**30S ribosomal protein S3, chloroplastic (VIT_09s0002g01460) in Vitis vinifera [D7TZU1]**

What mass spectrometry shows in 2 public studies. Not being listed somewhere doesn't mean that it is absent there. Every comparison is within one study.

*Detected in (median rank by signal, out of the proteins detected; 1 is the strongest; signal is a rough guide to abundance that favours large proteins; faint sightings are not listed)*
• leaf petiole (Vitis vinifera with Grapevine red blotch virus) [rank 120 of 4000 (1 study)]
• leaf petiole [rank 160 of 3900 (1 study)]
• young leaf (Vitis vinifera with Grapevine red blotch virus) [rank 300 of 2400 (1 study)]
• young leaf [rank 320 of 2400 (1 study)]
• leaf (Vitis vinifera with Grapevine red blotch virus) [rank 650 of 3000 (1 study)]
• leaf [rank 660 of 2900 (1 study)]
• berry skin [rank 500 of 1000 (1 study)]